## Homo sapiens Ribosomal protein eL22-like (RPL22L1) (entries 1 to 260 of 521)

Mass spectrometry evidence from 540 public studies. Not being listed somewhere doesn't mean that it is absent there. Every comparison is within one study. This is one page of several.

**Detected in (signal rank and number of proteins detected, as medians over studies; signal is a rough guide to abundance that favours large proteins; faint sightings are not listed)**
IMR-90 cells [rank 72 of 7500 (1 study)]
LNCaP AI cells [rank 330 of 6700 (1 study)]
OV81.2 cells [rank 360 of 7200 (1 study)]
SK-MEL-147 cells [rank 440 of 8000 (1 study)]
adipose-derived stem cells [rank 340 of 3100 (1 study)]
HCT-15 cells [rank 460 of 5400 (1 study)]
SW48 cells [rank 370 of 3400 (1 study)]
colon cancer cells [rank 540 of 6100 (1 study)]
OV231 cells [rank 590 of 7200 (1 study)]
LNCaP cells [rank 460 of 4000 (7 studies, 220 to 800)]
LS174T cells [rank 530 of 4700 (2 studies, 510 to 560)]
RKO cells [rank 610 of 5200 (9 studies, middle half 380 to 660)]
LUHMES cells [rank 600 of 4700 (2 studies, 550 to 640)]
HCT116 cells [rank 640 of 5300 (33 studies, middle half 490 to 1000)]
NT2-D1 cells [rank 620 of 4800 (1 study)]
Mast97 cells [rank 840 of 8700 (1 study)]
KCNR cells [rank 890 of 8700 (1 study)]
SEM cells [rank 870 of 8100 (1 study)]
HSMM-C3 cells [rank 630 of 4100 (1 study)]
22Rv1 cells [rank 720 of 5200 (7 studies, 430 to 1600)]
Ishikawa cells [rank 730 of 5400 (2 studies, 440 to 1000)]
prostate cancer organoids [rank 850 of 7100 (1 study)]
SK-N-BE(2) cells [rank 880 of 7600 (1 study)]
BJ-5ta cells [rank 820 of 6400 (1 study)]
bone marrow mesenchymal progenitor cells [rank 620 of 3500 (1 study)]
HT-1080 cells [rank 800 of 5000 (5 studies, 400 to 2000)]
H460 cells [rank 630 of 3000 (1 study)]
MAST109 cells [rank 1100 of 8700 (1 study)]
LS180 cells [rank 1300 of 11000 (1 study)]
hematopoietic stem cells [rank 760 of 3500 (1 study)]
KM12L4a cells [rank 970 of 5600 (1 study)]
Huh7 xenograft tumor (Homo sapiens with Mus musculus) [rank 890 of 4400 (1 study)]
bone marrow mesenchymal stem cells [rank 1000 of 5500 (2 studies, 610 to 1500)]
NT2 cells [rank 1100 of 6100 (2 studies, 920 to 1300)]
IMR-32 cells [rank 800 of 3200 (1 study)]
SK-MEL-2 cells [rank 1200 of 6600 (1 study)]
DLD-1 cells [rank 900 of 3800 (9 studies, middle half 560 to 950)]
hTERT RPE-1 cells [rank 1300 of 7800 (2 studies, 64 to 2500)]
U-87 MG cells [rank 1100 of 5200 (4 studies, 990 to 1500)]
prostate tumor orthograft (Homo sapiens with Mus musculus) [rank 810 of 3000 (1 study)]
pericytes (Homo sapiens with Severe acute respiratory syndrome coronavirus 2) [rank 1200 of 6500 (1 study)]
ML-2 cells [rank 1200 of 5800 (1 study)]
OCI-AML2 cells [rank 1100 of 5200 (2 studies, 870 to 1400)]
WM239A cells [rank 1300 of 7200 (1 study)]
U2OS cells [rank 1300 of 6600 (11 studies, middle half 880 to 3800)]
pericytes (Homo sapiens with Human immunodeficiency virus 1 with Severe acute respiratory syndrome coronavirus 2) [rank 1300 of 6500 (1 study)]
CD4+ T cells [rank 1100 of 4800 (2 studies, 1000 to 1200)]
giant cell tumor of bone cells [rank 1400 of 7000 (1 study)]
osteoblasts [rank 1400 of 7100 (1 study)]
TIG-3 cells [rank 1400 of 6700 (1 study)]
bone marrow stromal stem cells [rank 1100 of 3700 (1 study)]
HSB-2 cells [rank 1000 of 3300 (1 study)]
HPNE cells [rank 1200 of 4900 (1 study)]
H292 cells [rank 730 of 1700 (1 study)]
hTERT-BJ-5ta fibroblasts [rank 870 of 2300 (1 study)]
prostate tumor xenograft [rank 700 of 1500 (1 study)]
T cells [rank 1200 of 4200 (4 studies, 720 to 3200)]
AMO-1 cells [rank 990 of 2600 (1 study)]
CCRF-CEM cells [rank 1200 of 3600 (1 study)]
KM12 cells [rank 1400 of 5500 (2 studies, 450 to 2400)]
iPSC-derived endothelial cells [rank 1600 of 6700 (1 study)]
H9 embryonic stem cells [rank 1400 of 4600 (1 study)]
intrahepatic cholangiocarcinoma cell lines [rank 1000 of 2700 (1 study)]
dermal lymphatic endothelial cells [rank 1400 of 4600 (1 study)]
prostate cancer cells [rank 1900 of 8400 (2 studies, 320 to 3400)]
pancreas [rank 1200 of 3600 (4 studies, 740 to 1300)]
HBEC3-KT cells [rank 1400 of 4600 (1 study)]
MKL-1 cells (Homo sapiens with Merkel cell polyomavirus) [rank 1300 of 3900 (1 study)]
olfactory neuroepithelial cells [rank 1100 of 2900 (1 study)]
synovial fibroblasts [rank 980 of 2200 (1 study)]
A431 cells [rank 1900 of 8000 (2 studies, 1200 to 2600)]
NCI-H292 cells [rank 960 of 2000 (1 study)]
stratum corneum [rank 1300 of 3500 (1 study)]
MCF10A cells [rank 1800 of 7200 (5 studies, 720 to 2200)]
1BR3-hTERT cells [rank 1900 of 7400 (1 study)]
iPSC-derived midbrain progenitor cells [rank 1800 of 6700 (1 study)]
HAP1 cells [rank 1800 of 7100 (11 studies, middle half 1000 to 2200)]
induced pluripotent stem cells [rank 1900 of 7500 (14 studies, middle half 1400 to 2300)]
RPE1 cells [rank 1200 of 3000 (3 studies, 1200 to 2100)]
renal proximal tubular epithelial cells (Homo sapiens with BK polyomavirus) [rank 1900 of 7500 (1 study)]
brain microvascular endothelial cells [rank 1600 of 4900 (5 studies, 1400 to 1800)]
aortic smooth muscle cells [rank 1600 of 5300 (1 study)]
MOLT-4 cells [rank 1700 of 5600 (2 studies, 1400 to 1900)]
SeAx cells [rank 1300 of 3500 (1 study)]
pericytes [rank 1800 of 6500 (1 study)]
MRC-5 cells [rank 1400 of 3500 (1 study)]
GP2d cells [rank 1800 of 6200 (1 study)]
skin fibroblasts [rank 1700 of 5100 (4 studies, 1400 to 1900)]
HFF-1 cells (Homo sapiens with Monkeypox virus) [rank 1300 of 3000 (1 study)]
A549-ACE2 cells [rank 1800 of 5700 (3 studies, 1700 to 2600)]
HK-2 cells [rank 1600 of 4600 (2 studies, 860 to 2300)]
SK-N-BE(2)-C cells [rank 1600 of 4700 (1 study)]
dermal fibroblasts [rank 1800 of 6100 (4 studies, 1500 to 2500)]
astrocytes [rank 1600 of 4800 (2 studies, 1500 to 1800)]
SK-HEP-1 cells [rank 1400 of 3600 (1 study)]
renal proximal tubular epithelial cells [rank 2100 of 7500 (1 study)]
SD-1 cells [rank 1800 of 5700 (1 study)]
Jurkat cells [rank 2100 of 7500 (7 studies, 1300 to 4500)]
MCF-7 cells [rank 2100 of 7200 (13 studies, middle half 1100 to 3600)]
HEK293T cells [rank 1700 of 4900 (23 studies, middle half 1100 to 2500)]
microglia [rank 2100 of 7200 (1 study)]
granulosa cells [rank 1700 of 4600 (3 studies, 1500 to 2500)]
SQ20B cells [rank 1400 of 3200 (1 study)]
KGN cells [rank 1600 of 4100 (3 studies, 510 to 2400)]
gingiva [rank 940 of 1400 (1 study)]
pheochromocytoma cells [rank 1500 of 3600 (1 study)]
ERα-CALUX cells [rank 1700 of 4700 (1 study)]
exocrine pancreas parenchyma [rank 1300 of 2500 (1 study)]
C-33 A cells [rank 940 of 1400 (1 study)]
lentoid bodies [rank 2400 of 8700 (1 study)]
umbilical vein endothelial cells [rank 2000 of 5900 (3 studies, 900 to 3700)]
OCI-AML5 cells [rank 2000 of 5900 (1 study)]
A375 cells [rank 2000 of 5600 (12 studies, middle half 1200 to 2600)]
SH-SY5Y cells [rank 2400 of 8400 (7 studies, 660 to 4600)]
stem cell-derived islets [rank 1800 of 4700 (1 study)]
MOLT-16 cells [rank 1500 of 3400 (1 study)]
HEK293 cells [rank 2300 of 7100 (15 studies, middle half 1600 to 4200)]
HepaRG cells [rank 1300 of 2400 (1 study)]
BE(2)-C cells [rank 2300 of 7400 (1 study)]
HMEC-1 cells [rank 1600 of 3300 (1 study)]
RPTEC/TERT1 cells [rank 1700 of 4000 (1 study)]
HFF-1 cells [rank 1900 of 4700 (4 studies, 940 to 3700)]
SK-N-SH cells [rank 1600 of 3300 (1 study)]
SK-N-SH cells (Homo sapiens with Japanese encephalitis virus) [rank 1600 of 3200 (1 study)]
IGROV1 cells [rank 2000 of 5200 (1 study)]
liver sinusoidal endothelial cells [rank 2300 of 6800 (1 study)]
HUVEC [rank 2300 of 6500 (5 studies, 1200 to 4800)]
A549 cells [rank 2400 of 7100 (18 studies, middle half 1900 to 3600)]
colon [rank 1700 of 3600 (2 studies, 200 to 3200)]
teratoma [rank 1700 of 3400 (1 study)]
keratinocytes [rank 1900 of 4400 (2 studies, 940 to 2800)]
SK-N-SH cells (Homo sapiens with West Nile virus) [rank 1600 of 3200 (1 study)]
iPS cells [rank 1900 of 4300 (3 studies, 1900 to 2800)]
CD4+ CAR-T cells [rank 2000 of 5100 (1 study)]
iPSC-derived cardioids [rank 1900 of 4600 (1 study)]
astrocytes (Homo sapiens with Severe acute respiratory syndrome coronavirus 2) [rank 2100 of 5600 (1 study)]
cultured adipocytes [rank 2200 of 6000 (1 study)]
activated CD4+ T cells [rank 1700 of 3400 (1 study)]
MV4-11 cells [rank 2400 of 6700 (5 studies, 1300 to 4100)]
SNU-C5 cells (Homo sapiens with Escherichia coli) [rank 2800 of 9100 (1 study)]
bone marrow plasma cells [rank 2100 of 4900 (2 studies, 670 to 3500)]
SNU-C5 cells [rank 2600 of 8000 (1 study)]
lymphoblastoid cells [rank 1500 of 2700 (1 study)]
HEK293T cells (Homo sapiens with Severe acute respiratory syndrome coronavirus 2) [rank 2200 of 5200 (1 study)]
cancer-associated fibroblasts [rank 2500 of 6700 (2 studies, 2300 to 2600)]
low-grade serous ovarian cancer cells [rank 1800 of 3400 (1 study)]
astrocytes (Homo sapiens with Human immunodeficiency virus 1 with Severe acute respiratory syndrome coronavirus 2) [rank 2300 of 5600 (1 study)]
92-1 cells [rank 1700 of 2900 (1 study)]
mesenchymal stem cells [rank 2100 of 4800 (4 studies, 1000 to 2600)]
SK-N-SH cells (Homo sapiens with Severe acute respiratory syndrome coronavirus 2) [rank 2100 of 4600 (1 study)]
soleus muscle [rank 2400 of 5800 (1 study)]
brain endothelial cells [rank 2900 of 8500 (1 study)]
MCF7 and T47D cells [rank 2700 of 7400 (1 study)]
liver [rank 2300 of 5600 (3 studies, 2300 to 3200)]
A549-ACE2 cells (Homo sapiens with Severe acute respiratory syndrome coronavirus 2) [rank 2400 of 5700 (2 studies, 2300 to 2400)]
A375R cells [rank 2400 of 5600 (1 study)]
ovarian clear cell carcinoma cells [rank 2500 of 6100 (1 study)]
SIG-M5 cells [rank 2400 of 5800 (1 study)]
ChiPS4 cells [rank 2000 of 3900 (1 study)]
coronary artery endothelial cells [rank 2200 of 4800 (2 studies, 2000 to 2400)]
THP-1 cells [rank 2600 of 6200 (3 studies, 2500 to 2600)]
QH cells [rank 1900 of 3500 (1 study)]
MOLM-13 cells [rank 2800 of 7600 (2 studies, 2400 to 3300)]
NCI-H1975 cells [rank 3000 of 7900 (1 study)]
A431/CCKBR cells [rank 2000 of 3500 (1 study)]
MelJuSo cells [rank 2400 of 5000 (2 studies, 2300 to 2400)]
Huh7 cells [rank 3000 of 7900 (6 studies, 1200 to 4400)]
bronchial epithelial cells (Homo sapiens with Severe acute respiratory syndrome coronavirus 2) [rank 2500 of 5400 (1 study)]
A2780 cells [rank 3000 of 7600 (2 studies, 2900 to 3000)]
NCI-H1650 cells [rank 2000 of 3300 (1 study)]
GSC456 glioblastoma stem cells [rank 2900 of 7000 (1 study)]
dental pulp stem cells [rank 2300 of 4400 (1 study)]
A549 cells (Homo sapiens with Human adenovirus C serotype 5) [rank 2600 of 5600 (1 study)]
SUM159PT cells [rank 2500 of 5400 (2 studies, 2000 to 3000)]
SW480 cells [rank 2900 of 7200 (4 studies, 2500 to 6100)]
foreskin fibroblasts [rank 1900 of 3000 (1 study)]
lung microvascular endothelial cells [rank 2300 of 4600 (1 study)]
bronchial epithelial cells [rank 2600 of 5500 (1 study)]
H4 cells [rank 2500 of 5100 (1 study)]
LGG275 astrocytoma cells [rank 2600 of 5300 (1 study)]
cytotrophoblast progenitor cells [rank 1900 of 2900 (1 study)]
breast tumor [rank 2900 of 6700 (1 study)]
endothelial cells [rank 2300 of 4300 (1 study)]
GAMG cells [rank 3100 of 7400 (1 study)]
cardiac organoids [rank 2900 of 6600 (1 study)]
N/TERT keratinocytes [rank 2500 of 4700 (1 study)]
lymphoma cell lines [rank 3400 of 9100 (1 study)]
embryonic stem cells [rank 3000 of 6900 (5 studies, 1600 to 6000)]
bronchial epithelial cells (Homo sapiens with Severe acute respiratory syndrome-related coronavirus) [rank 2700 of 5400 (1 study)]
HepAD38 cells [rank 2400 of 4400 (1 study)]
293T cells [rank 2700 of 5400 (2 studies, 1000 to 4400)]
cancer cell lines [rank 3100 of 7300 (1 study)]
Tig120 fibroblasts [rank 2200 of 3500 (1 study)]
coronary artery smooth muscle cells [rank 2400 of 4000 (1 study)]
HT-29 cells [rank 3400 of 8600 (2 studies, 220 to 6700)]
Ramos cells [rank 2800 of 5500 (4 studies, 1900 to 3800)]
A-498 cells [rank 2700 of 5300 (2 studies, 1200 to 4300)]
aortic endothelial cells [rank 3000 of 6100 (2 studies, 2000 to 3900)]
BeWo b30 cells [rank 2200 of 3300 (1 study)]
low-grade serous ovarian carcinoma cell lines [rank 2800 of 5500 (1 study)]
fibroblasts [rank 2900 of 5700 (4 studies, 1300 to 3100)]
jejunal enteroids [rank 3100 of 6700 (1 study)]
RCC4 cells [rank 3100 of 6300 (1 study)]
imBMEP-A cells [rank 2300 of 3500 (1 study)]
melanoma [rank 3300 of 7300 (3 studies, 3100 to 3700)]
NB1 cells [rank 3600 of 8300 (2 studies, 3000 to 4200)]
gingival fibroblasts (Homo sapiens with Human alphaherpesvirus 1) [rank 2800 of 5200 (1 study)]
CuFi-5 cells [rank 2400 of 3700 (1 study)]
rectal cancer [rank 2500 of 4000 (1 study)]
urothelial cells (Homo sapiens with BK polyomavirus) [rank 3500 of 7500 (1 study)]
N/TERT-1 keratinocytes [rank 3300 of 6900 (1 study)]
BT40 cells [rank 2700 of 4600 (1 study)]
iPSC-derived astrocytes [rank 3300 of 6900 (2 studies, 2800 to 3900)]
cholangiocytes [rank 3500 of 7500 (1 study)]
A549 cells (Homo sapiens with Severe acute respiratory syndrome coronavirus 2) [rank 2700 of 4500 (3 studies, 810 to 5000)]
kidney endothelial cells [rank 3800 of 8500 (1 study)]
colorectal cancer organoids [rank 3200 of 6200 (3 studies, 660 to 4000)]
urothelial cells [rank 3500 of 7500 (1 study)]
Huh7 cells (Homo sapiens with Severe acute respiratory syndrome coronavirus 2) [rank 3600 of 7600 (1 study)]
exocrine pancreas [rank 3400 of 6700 (1 study)]
A549 cells (Homo sapiens with Influenza A virus) [rank 3500 of 7100 (4 studies, 2100 to 6100)]
MEL202 R625G-DEG cells [rank 3700 of 7900 (1 study)]
NALM-6 cells [rank 3800 of 8100 (1 study)]
iPSC-derived cardiomyocytes [rank 3400 of 6400 (2 studies, 3100 to 3700)]
breast [rank 3300 of 5900 (1 study)]
OKF6/TERT1 cells [rank 2800 of 4100 (1 study)]
Burkitt lymphoma tumor [rank 3000 of 4900 (1 study)]
Hs 578T cells [rank 3200 of 5500 (1 study)]
esophagus [rank 3000 of 4700 (2 studies, 2000 to 4000)]
HFFF2 cells [rank 3600 of 6700 (1 study)]
fibroblasts (Homo sapiens with Human betaherpesvirus 5) [rank 3700 of 6900 (1 study)]
glioblastoma cells [rank 3800 of 6900 (2 studies, 1700 to 5800)]
lung endothelial cells [rank 4200 of 8500 (1 study)]
Calu-3 cells [rank 3900 of 7400 (2 studies, 3300 to 4600)]
neural progenitor cells [rank 4000 of 7500 (2 studies, 3400 to 4600)]
oral squamous cell carcinoma [rank 3100 of 4600 (1 study)]
PL-21 cells [rank 3600 of 5700 (1 study)]
TT cells [rank 4300 of 8100 (1 study)]
LS1034 cells [rank 4200 of 7900 (1 study)]
Merkel cell carcinoma xenograft tumor (Homo sapiens with Mus musculus) [rank 5000 of 11000 (1 study)]
LPS141 cells [rank 4400 of 8200 (1 study)]
T-REx-293 cells [rank 3500 of 5200 (1 study)]
MDA-MB-468 cells [rank 5000 of 11000 (1 study)]
proximal tubular epithelial cells [rank 3900 of 6400 (1 study)]
liver endothelial cells [rank 4500 of 8400 (1 study)]
HFFF2 cells (Homo sapiens with Human betaherpesvirus 5) [rank 4000 of 6800 (1 study)]
differentiated neural progenitor cells [rank 3800 of 5900 (1 study)]
OE33 cells [rank 3600 of 5500 (1 study)]
endothelial colony forming cells [rank 4500 of 8300 (1 study)]
CD8+ CAR-T cells [rank 3900 of 6400 (1 study)]
metastatic pancreatic ductal adenocarcinoma tumor [rank 4100 of 7000 (1 study)]
293T cells (Homo sapiens with Severe acute respiratory syndrome coronavirus 2) [rank 4300 of 7600 (1 study)]
gastric cancer cell lines [rank 4300 of 7500 (1 study)]
U937 cells [rank 4300 of 7300 (1 study)]
colorectal tumor [rank 4000 of 6300 (2 studies, 1500 to 6500)]
NCI-H2030 cells [rank 4000 of 6200 (1 study)]
dermal microvascular endothelial cells [rank 4100 of 6500 (1 study)]
BLM cells [rank 4400 of 7700 (1 study)]
Calu-3 cells (Homo sapiens with Severe acute respiratory syndrome coronavirus 2) [rank 4400 of 7400 (3 studies, 3400 to 5000)]
SET-2 cells [rank 3900 of 5900 (1 study)]